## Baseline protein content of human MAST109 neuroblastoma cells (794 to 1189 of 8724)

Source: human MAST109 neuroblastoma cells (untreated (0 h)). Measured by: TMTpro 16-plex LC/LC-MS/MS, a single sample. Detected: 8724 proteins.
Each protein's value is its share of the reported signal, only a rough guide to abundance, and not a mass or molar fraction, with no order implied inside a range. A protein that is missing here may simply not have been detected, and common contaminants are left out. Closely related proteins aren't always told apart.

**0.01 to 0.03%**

| Gene | Description |
| --- | --- |
| A8K7N0 | 60S ribosomal protein L14 |
| ABCE1 | ATP-binding cassette sub-family E member 1 |
| ACADVL | Very long-chain specific acyl-CoA dehydrogenase, mitochondrial |
| ACSL4 | Long-chain-fatty-acid--CoA ligase 4 |
| ACTL6A | Actin-like protein 6A |
| ACTL6B | Actin-like protein 6B |
| ACTN1 | Alpha-actinin-1 |
| ACTR1A | Alpha-centractin |
| ACTR1B | Beta-centractin |
| ACTR3 | Actin-related protein 3 |
| ADK | Adenosine kinase |
| ADSS2 | Adenylosuccinate synthetase isozyme 2 |
| AFG3L2 | Mitochondrial inner membrane m-AAA protease component AFG3L2 |
| AIFM1 | Apoptosis-inducing factor 1, mitochondrial |
| AK1 | Adenylate kinase isoenzyme 1 |
| AKAP12 | A-kinase anchor protein 12 |
| AKR1A1 | Aldo-keto reductase family 1 member A1 |
| ALDH16A1 | Aldehyde dehydrogenase family 16 member A1 |
| ANK2 | Ankyrin-2 |
| AP1B1 | AP-1 complex subunit beta-1 |
| AP1G1 | AP-1 complex subunit gamma-1 |
| AP1M1 | AP-1 complex subunit mu-1 |
| AP2A1 | AP-2 complex subunit alpha-1 |
| AP2A2 | AP-2 complex subunit alpha-2 |
| AP2B1 | AP-2 complex subunit beta |
| AP3B2 | AP-3 complex subunit beta-2 |
| AP3M1 | AP-3 complex subunit mu-1 |
| AP3M2 | AP-3 complex subunit mu-2 |
| APEX1 | DNA repair nuclease/redox regulator APEX1 |
| API5 | Apoptosis inhibitor 5 |
| ARHGAP1 | Rho GTPase-activating protein 1 |
| ARPC5 | Actin-related protein 2/3 complex subunit 5 |
| ASH2L | Set1/Ash2 histone methyltransferase complex subunit ASH2 |
| ATAD3A | ATPase family AAA domain-containing protein 3A |
| ATAD3B | ATPase family AAA domain-containing protein 3B |
| ATF1 | Cyclic AMP-dependent transcription factor ATF-1 |
| ATP1A3 | Sodium/potassium-transporting ATPase subunit alpha-3 |
| ATP2A3 | Sarcoplasmic/endoplasmic reticulum calcium ATPase 3 |
| ATP5IF1 | ATPase inhibitor, mitochondrial |
| ATP6V0D1 | V-type proton ATPase subunit d 1 |
| ATRX | Transcriptional regulator ATRX |
| B3KPS6 | Tyrosine-protein kinase |
| B4DPT4 | cDNA FLJ59732, highly similar to Septin-6 |
| B4DTK3 | cDNA FLJ57891, highly similar to Tropomyosin beta chain |
| BOP1 | Ribosome biogenesis protein BOP1 |
| BTF3L4 | Transcription factor BTF3 homolog 4 |
| BZW1 | eIF5-mimic protein 2 |
| CALU | Calumenin |
| CARM1 | Histone-arginine methyltransferase CARM1 |
| CAT | Catalase |
| CBFB | Core-binding factor subunit beta |
| CBS | Cystathionine beta-synthase |
| CCDC124 | Coiled-coil domain-containing protein 124 |
| CCDC6 | Coiled-coil domain-containing protein 6 |
| CDC37 | Hsp90 co-chaperone Cdc37 |
| CELF1 | CUGBP Elav-like family member 1 |
| CENPV | Centromere protein V |
| CHD3 | Chromodomain-helicase-DNA-binding protein 3 |
| CHERP | Calcium homeostasis endoplasmic reticulum protein |
| CHMP4B | Charged multivesicular body protein 4b |
| CHMP5 | Charged multivesicular body protein 5 |
| CIRBP | Cold-inducible RNA-binding protein |
| CKAP5 | Cytoskeleton-associated protein 5 |
| CLNS1A | Methylosome subunit pICln |
| CLTB | Clathrin light chain B |
| CNPY3 | Protein canopy homolog 3 |
| COMT | Catechol O-methyltransferase |
| COPB2 | Coatomer subunit beta' |
| COPS4 | COP9 signalosome complex subunit 4 |
| COX4I1 | Cytochrome c oxidase subunit 4 isoform 1, mitochondrial |
| CPLX2 | Complexin-2 |
| CPNE3 | Copine-3 |
| CPSF6 | Cleavage and polyadenylation specificity factor subunit 6 |
| CPSF7 | Cleavage and polyadenylation specificity factor subunit 7 |
| CRNKL1 | Crooked neck-like protein 1 |
| CSDE1 | Cold shock domain-containing protein E1 |
| CSTF2 | Cleavage stimulation factor subunit 2 |
| CTNNB1 | Catenin beta-1 |
| CTNND1 | Catenin delta-1 |
| CTPS1 | CTP synthase 1 |
| CYCS | Cytochrome c |
| DAP | Death-associated protein 1 |
| DAZAP1 | DAZ-associated protein 1 |
| DCK | Deoxycytidine kinase |
| DCTN2 | Dynactin subunit 2 |
| DCX | Neuronal migration protein doublecortin |
| DDAH2 | Putative hydrolase DDAH2 |
| DDOST | Dolichyl-diphosphooligosaccharide--protein glycosyltransferase 48 kDa subunit |
| DDX19A | ATP-dependent RNA helicase DDX19A |
| DDX19B | ATP-dependent RNA helicase DDX19B |
| DDX23 | Probable ATP-dependent RNA helicase DDX23 |
| DDX27 | Probable ATP-dependent RNA helicase DDX27 |
| DDX3Y | ATP-dependent RNA helicase DDX3Y |
| DDX42 | ATP-dependent RNA helicase DDX42 |
| DDX46 | Probable ATP-dependent RNA helicase DDX46 |
| DHX15 | ATP-dependent RNA helicase DHX15 |
| DKC1 | H/ACA ribonucleoprotein complex subunit DKC1 |
| DLAT | Dihydrolipoyllysine-residue acetyltransferase component of pyruvate dehydrogenase complex, mitochondrial |
| DNAJB1 | DnaJ homolog subfamily B member 1 |
| DNAJC7 | DnaJ homolog subfamily C member 7 |
| DNAJC9 | DnaJ homolog subfamily C member 9 |
| DNM2 | Dynamin-2 |
| DNM3 | Dynamin-3 |
| DNMT1 | DNA (cytosine-5)-methyltransferase 1 |
| DPYS | Dihydropyrimidinase |
| DUT | Deoxyuridine 5'-triphosphate nucleotidohydrolase, mitochondrial |
| DYNC1LI2 | Cytoplasmic dynein 1 light intermediate chain 2 |
| ECH1 | Delta(3,5)-Delta(2,4)-dienoyl-CoA isomerase, mitochondrial |
| EDC4 | Enhancer of mRNA-decapping protein 4 |
| EIF2A | Eukaryotic translation initiation factor 2A |
| EIF2AK2 | Interferon-induced, double-stranded RNA-activated protein kinase |
| EIF2B3 | Translation initiation factor eIF2B subunit gamma |
| EIF2S3 | Eukaryotic translation initiation factor 2 subunit 3 |
| EIF3D | Eukaryotic translation initiation factor 3 subunit D |
| EIF3G | Eukaryotic translation initiation factor 3 subunit G |
| EIF4B | Eukaryotic translation initiation factor 4B |
| EIF4H | Eukaryotic translation initiation factor 4H |
| EIF5B | Eukaryotic translation initiation factor 5B |
| ELAVL1 | ELAV-like protein 1 |
| ENAH | Protein enabled homolog |
| ENOPH1 | Enolase-phosphatase E1 |
| FAM98B | Protein FAM98B |
| FBL | rRNA 2'-O-methyltransferase fibrillarin |
| FDFT1 | Squalene synthase |
| FDXR | NADPH:adrenodoxin oxidoreductase, mitochondrial |
| FLNC | Filamin-C |
| FLOT1 | Flotillin-1 |
| FMR1 | Fragile X messenger ribonucleoprotein 1 |
| FTSJ3 | pre-rRNA 2'-O-ribose RNA methyltransferase FTSJ3 |
| FUBP3 | Far upstream element-binding protein 3 |
| FUS | RNA-binding protein FUS |
| G6PD | Glucose-6-phosphate 1-dehydrogenase |
| GABARAP | Gamma-aminobutyric acid receptor-associated protein |
| GABARAPL1 | Gamma-aminobutyric acid receptor-associated protein-like 1 |
| GAL | Galanin peptides |
| GALNT2 | Polypeptide N-acetylgalactosaminyltransferase 2 |
| GATAD2B | Transcriptional repressor p66-beta |
| GCN1L1 | GCN1 general control of amino-acid synthesis 1-like 1 (Yeast), isoform CRA_b |
| GFPT1 | Glutamine--fructose-6-phosphate aminotransferase [isomerizing] 1 |
| GLG1 | Golgi apparatus protein 1 |
| GLS | Glutaminase kidney isoform, mitochondrial |
| GNAS | Guanine nucleotide-binding protein G(s) subunit alpha isoforms short |
| GNB1 | Guanine nucleotide-binding protein G(I)/G(S)/G(T) subunit beta-1 |
| GNB2 | Guanine nucleotide-binding protein G(I)/G(S)/G(T) subunit beta-2 |
| GPX1 | Glutathione peroxidase 1 |
| GRB2 | Growth factor receptor-bound protein 2 |
| GTF2A2 | Transcription initiation factor IIA subunit 2 |
| H0YHG0 | DnaJ homolog subfamily C member 14 |
| HARS2 | Histidine--tRNA ligase, mitochondrial |
| HAX1 | HCLS1-associated protein X-1 |
| HDHD5 | Haloacid dehalogenase-like hydrolase domain-containing 5 |
| HDLBP | Vigilin |
| HK2 | Hexokinase-2 |
| HMGB1 | High mobility group protein B1 |
| HMGCS1 | Hydroxymethylglutaryl-CoA synthase, cytoplasmic |
| HNRNPCL1 | Heterogeneous nuclear ribonucleoprotein C-like 1 |
| HNRNPLL | Heterogeneous nuclear ribonucleoprotein L-like |
| HSD17B4 | Peroxisomal multifunctional enzyme type 2 |
| HSP90AA4P | Putative heat shock protein HSP 90-alpha A4 |
| HTATSF1 | 17S U2 SnRNP complex component HTATSF1 |
| HUWE1 | E3 ubiquitin-protein ligase HUWE1 |
| IRF2BP1 | Interferon regulatory factor 2-binding protein 1 |
| ISOC1 | Isochorismatase domain-containing protein 1 |
| ITGA1 | Integrin alpha-1 |
| KARS1 | Lysine--tRNA ligase |
| KDM1A | Lysine-specific histone demethylase 1A |
| KDM1A_23346002_881aa |  |
| KIF1A | Kinesin-like protein KIF1A |
| KIF2A | Kinesin-like protein KIF2A |
| KIF2A_61602173_748aa |  |
| KPNA3 | Importin subunit alpha-4 |
| LASP1 | LIM and SH3 domain protein 1 |
| LIG3 | DNA ligase 3 |
| LMAN1 | Protein ERGIC-53 |
| LMNA | Prelamin-A/C |
| LRRC40 | Leucine-rich repeat-containing protein 40 |
| LTA4H | Leukotriene A-4 hydrolase |
| LUC7L3 | Luc7-like protein 3 |
| MAD2L1 | Mitotic spindle assembly checkpoint protein MAD2A |
| MAP2 | Microtubule-associated protein |
| MAP2K1 | Dual specificity mitogen-activated protein kinase kinase 1 |
| MAPK1 | Mitogen-activated protein kinase 1 |
| MAPRE3 | Microtubule-associated protein RP/EB family member 3 |
| MAPT | Microtubule-associated protein tau |
| MARK3 | MAP/microtubule affinity-regulating kinase 3 |
| MBD3 | Methyl-CpG-binding domain protein 3 |
| METAP1 | Methionine aminopeptidase 1 |
| MKI67 | Proliferation marker protein Ki-67 |
| MRPL18 | Large ribosomal subunit protein uL18m |
| MRPL19 | Large ribosomal subunit protein bL19m |
| MTA3 | Metastasis-associated protein MTA3 |
| MTAP | S-methyl-5'-thioadenosine phosphorylase |
| MTREX | Exosome RNA helicase MTR4 |
| MYCN | N-myc proto-oncogene protein |
| MYEF2 | Myelin expression factor 2 |
| MYL12B | Myosin regulatory light chain 12B |
| MYL6 | Myosin light polypeptide 6 |
| MYO1B | Unconventional myosin-Ib |
| NAA16 | N-alpha-acetyltransferase 16, NatA auxiliary subunit |
| NAXE | NAD(P)H-hydrate epimerase |
| NCS1 | Neuronal calcium sensor 1 |
| NDUFA6 | NADH dehydrogenase [ubiquinone] 1 alpha subcomplex subunit 6 |
| NDUFA8 | NADH dehydrogenase [ubiquinone] 1 alpha subcomplex subunit 8 |
| NDUFB11 | NADH dehydrogenase [ubiquinone] 1 beta subcomplex subunit 11, mitochondrial |
| NDUFB4 | NADH dehydrogenase [ubiquinone] 1 beta subcomplex subunit 4 |
| NDUFS2 | NADH dehydrogenase [ubiquinone] iron-sulfur protein 2, mitochondrial |
| NDUFS3 | NADH dehydrogenase [ubiquinone] iron-sulfur protein 3, mitochondrial |
| NDUFV2 | NADH dehydrogenase [ubiquinone] flavoprotein 2, mitochondrial |
| NEDD8-MDP1 | NEDD8 |
| NHLRC2 | NHL repeat-containing protein 2 |
| NIF3L1 | NIF3-like protein 1 |
| NIT2 | Omega-amidase NIT2 |
| NLN | Neurolysin, mitochondrial |
| NOC4L | Nucleolar complex protein 4 homolog |
| NOL11 | Nucleolar protein 11 |
| NOP14 | Nucleolar protein 14 |
| NOP2 | 28S rRNA (cytosine(4447)-C(5))-methyltransferase |
| NPLOC4 | Nuclear protein localization protein 4 homolog |
| NUCB1 | Nucleobindin-1 |
| NUCKS1 | Nuclear ubiquitous casein and cyclin-dependent kinase substrate 1 |
| NUDT21 | Cleavage and polyadenylation specificity factor subunit 5 |
| NUP133 | Nuclear pore complex protein Nup133 |
| NUP153 | Nuclear pore complex protein Nup153 |
| NUP62 | Nuclear pore glycoprotein p62 |
| PABPN1 | Polyadenylate-binding protein 2 |
| PAFAH1B1 | Platelet-activating factor acetylhydrolase IB subunit beta |
| PARK7 | Parkinson disease protein 7 |
| PBRM1 | Protein polybromo-1 |
| PDCL3 | Phosducin-like protein 3 |
| PES1 | Pescadillo homolog |
| PFDN2 | Prefoldin subunit 2 |
| PFKM | ATP-dependent 6-phosphofructokinase, muscle type |
| PGAM1 | Phosphoglycerate mutase 1 |
| PGAM2 | Phosphoglycerate mutase 2 |
| PGAM5 | Serine/threonine-protein phosphatase PGAM5, mitochondrial |
| PGRMC1 | Membrane-associated progesterone receptor component 1 |
| PGRMC2 | Membrane-associated progesterone receptor component 2 |
| PLAA | Phospholipase A-2-activating protein |
| PLEC | Plectin |
| PLPBP | Pyridoxal phosphate homeostasis protein |
| PNN | Pinin |
| POLD1 | DNA polymerase delta catalytic subunit |
| PPIE | Peptidyl-prolyl cis-trans isomerase E |
| PPIF | Peptidyl-prolyl cis-trans isomerase F, mitochondrial |
| PPIL1 | Peptidyl-prolyl cis-trans isomerase-like 1 |
| PPP1CB | Serine/threonine-protein phosphatase PP1-beta catalytic subunit |
| PPP1R9B | Neurabin-2 |
| PPP3CB | Serine/threonine-protein phosphatase 2B catalytic subunit beta isoform |
| PPP5C | Serine/threonine-protein phosphatase 5 |
| PRKAR2A | cAMP-dependent protein kinase type II-alpha regulatory subunit |
| PRKCA | Protein kinase C alpha type |
| PRPF4 | U4/U6 small nuclear ribonucleoprotein Prp4 |
| PRPSAP1 | Phosphoribosyl pyrophosphate synthase-associated protein 1 |
| PRRC2C | Protein PRRC2C |
| PSAP | Prosaposin |
| PSMA6 | Proteasome subunit alpha type-6 |
| PSMB1 | Proteasome subunit beta type-1 |
| PSMB5 | Proteasome subunit beta type-5 |
| PSMC3 | 26S proteasome regulatory subunit 6A |
| PSMD1 | 26S proteasome non-ATPase regulatory subunit 1 |
| PSMD3 | 26S proteasome non-ATPase regulatory subunit 3 |
| PSMD8 | 26S proteasome non-ATPase regulatory subunit 8 |
| PTBP1 | Polypyrimidine tract-binding protein 1 |
| PTGES3L-AARSD1 | PTGES3L-AARSD1 readthrough |
| PTMS | Parathymosin |
| PURA | Transcriptional activator protein Pur-alpha |
| PYCR2 | Pyrroline-5-carboxylate reductase 2 |
| Q8NFH9 | MLL/SEPTIN6 fusion protein |
| Q96MD3 | cDNA FLJ32537 fis, clone SMINT2000400, highly similar to Homo sapiens FRG1 mRNA |
| Q9NXW1 | BJ-HCC-24 tumor antigen |
| QARS1 | Glutamine--tRNA ligase |
| RAB12 | Ras-related protein Rab-12 |
| RAB18 | Ras-related protein Rab-18 |
| RAB18_27793271_170aa |  |
| RAB3A | Ras-related protein Rab-3A |
| RAB6B | Ras-related protein Rab-6B |
| RAB8A | Ras-related protein Rab-8A |
| RAC1 | Ras-related C3 botulinum toxin substrate 1 |
| RAC2 | Ras-related C3 botulinum toxin substrate 2 |
| RAC3 | Ras-related C3 botulinum toxin substrate 3 |
| RAD18 | E3 ubiquitin-protein ligase RAD18 |
| RAI14 | Ankycorbin |
| RANBP2 | E3 SUMO-protein ligase RanBP2 |
| RANBP2_109335999_3245aa |  |
| RANGAP1 | Ran GTPase-activating protein 1 |
| RARS1 | Arginine--tRNA ligase, cytoplasmic |
| RBBP7 | Histone-binding protein RBBP7 |
| RBM26 | RNA-binding protein 26 |
| RBM39 | RNA-binding protein 39 |
| RBM4 | RNA-binding protein 4 |
| RCN2 | Reticulocalbin-2 |
| RFC2 | Replication factor C subunit 2 |
| RNASEH2A | Ribonuclease H2 subunit A |
| RPL14 | Large ribosomal subunit protein eL14 |
| RPL21 | Large ribosomal subunit protein eL21 |
| RPL22 | Large ribosomal subunit protein eL22 |
| RPL22L1 | Ribosomal protein eL22-like |
| RPL30 | Large ribosomal subunit protein eL30 |
| RPS12 | Small ribosomal subunit protein eS12 |
| RPS5 | Small ribosomal subunit protein uS7 |
| RSL1D1 | Ribosomal L1 domain-containing protein 1 |
| RTN4 | Reticulon-4 |
| RTRAF | RNA transcription, translation and transport factor protein |
| SAE1 | SUMO-activating enzyme subunit 1 |
| SAFB2 | Scaffold attachment factor B2 |
| SAMHD1 | Deoxynucleoside triphosphate triphosphohydrolase SAMHD1 |
| SAR1A | Small COPII coat GTPase SAR1A |
| SARNP | SAP domain-containing ribonucleoprotein |
| SART1 | U4/U6.U5 tri-snRNP-associated protein 1 |
| SBDS | Ribosome maturation protein SBDS |
| SCARB2 | Lysosome membrane protein 2 |
| SCRN1 | Secernin-1 |
| SEC16A | Protein transport protein Sec16A |
| SEC24D | Protein transport protein Sec24D |
| SEPTIN8 | Septin-8 |
| SERBP1 | SERPINE1 mRNA-binding protein 1 |
| SF3A2 | Splicing factor 3A subunit 2 |
| SGTA | Small glutamine-rich tetratricopeptide repeat-containing protein alpha |
| SH3GL1 | Endophilin-A2 |
| SLC35F6 | Solute carrier family 35 member F6 |
| SLC3A2 | Amino acid transporter heavy chain SLC3A2 |
| SMAD1 | Mothers against decapentaplegic homolog 1 |
| SMAD5 | Mothers against decapentaplegic homolog 5 |
| SMARCC1 | SWI/SNF complex subunit SMARCC1 |
| SMARCC2 | SWI/SNF complex subunit SMARCC2 |
| SMARCE1 | SWI/SNF-related matrix-associated actin-dependent regulator of chromatin subfamily E member 1 |
| SMC4 | Structural maintenance of chromosomes protein 4 |
| SMCHD1 | Structural maintenance of chromosomes flexible hinge domain-containing protein 1 |
| SNRNP70 | U1 small nuclear ribonucleoprotein 70 kDa |
| SNRPG | Small nuclear ribonucleoprotein G |
| SNW1 | SNW domain-containing protein 1 |
| SOD2 | Superoxide dismutase [Mn], mitochondrial |
| SON | Protein SON |
| SORD | Sorbitol dehydrogenase |
| SRP68 | Signal recognition particle subunit SRP68 |
| SRP72 | Signal recognition particle subunit SRP72 |
| SRPK1 | SRSF protein kinase 1 |
| SRPK2 | SRSF protein kinase 2 |
| SRRM2 | Serine/arginine repetitive matrix protein 2 |
| STAG1 | Cohesin subunit SA-1 |
| STAG2 | Cohesin subunit SA-2 |
| STK39 | Non-specific serine/threonine protein kinase |
| STOML2 | Stomatin-like protein 2, mitochondrial |
| STT3A | Dolichyl-diphosphooligosaccharide--protein glycosyltransferase subunit STT3A |
| STXBP4 | Syntaxin-binding protein 4 |
| SUGP2 | SURP and G-patch domain-containing protein 2 |
| SUPT5H | Transcription elongation factor SPT5 |
| SYNE2 | Nesprin-2 |
| SYNPO2 | Synaptopodin-2 |
| T2DQ69 | MAP3K3/DDX42 fusion protein 1 |
| TARDBP | TAR DNA-binding protein 43 |
| TBCE | Tubulin-specific chaperone E |
| TBL3 | Transducin beta-like protein 3 |
| TBRG4 | FAST kinase domain-containing protein 4 |
| TCOF1 | Treacle protein |
| TFAM | Transcription factor A, mitochondrial |
| TH | Tyrosine 3-monooxygenase |
| THRAP3 | Thyroid hormone receptor-associated protein 3 |
| TIPRL | TIP41-like protein |
| TLN2 | Talin-2 |
| TMED7 | Transmembrane emp24 domain-containing protein 7 |
| TMOD1 | Tropomodulin-1 |
| TMPO | Lamina-associated polypeptide 2, isoform alpha |
| TNPO1 | Transportin-1 |
| TNPO2 | Transportin-2 |
| TOP1MT | DNA topoisomerase I, mitochondrial |
| TPT1 | Translationally-controlled tumor protein |
| TRA2A | Transformer-2 protein homolog alpha |
| TRA2B | Transformer-2 protein homolog beta |
| TRAP1 | Heat shock protein 75 kDa, mitochondrial |
| TRNT1 | CCA tRNA nucleotidyltransferase 1, mitochondrial |
| TROPH | Polytrophin |
| TTN | Titin |
| TXNDC9 | Thioredoxin domain-containing protein 9 |
| UBA2 | SUMO-activating enzyme subunit 2 |
| UBE2O | (E3-independent) E2 ubiquitin-conjugating enzyme |
| UBXN1 | UBX domain-containing protein 1 |
| UFC1 | Ubiquitin-fold modifier-conjugating enzyme 1 |
| UGDH | UDP-glucose 6-dehydrogenase |
| UGGT1 | UDP-glucose:glycoprotein glucosyltransferase 1 |
| UGP2 | UTP--glucose-1-phosphate uridylyltransferase |
| UPF1 | Regulator of nonsense transcripts 1 |
| UQCRC1 | Cytochrome b-c1 complex subunit 1, mitochondrial |
| VAPA | Vesicle-associated membrane protein-associated protein A |
| VCL | Vinculin |
| VGF | Neurosecretory protein VGF |
| VPS29 | Vacuolar protein sorting-associated protein 29 |
| VPS4A | Vacuolar protein sorting-associated protein 4A |
| WBP2 | WW domain-binding protein 2 |
| WDR1 | WD repeat-containing protein 1 |
| WDR5 | WD repeat-containing protein 5 |
| XRN2 | 5'-3' exoribonuclease 2 |
| ZC3H15 | Zinc finger CCCH domain-containing protein 15 |
| ZNF207 | BUB3-interacting and GLEBS motif-containing protein ZNF207 |
| ZNF512 | Zinc finger protein 512 |
| ZNF638 | Zinc finger protein 638 |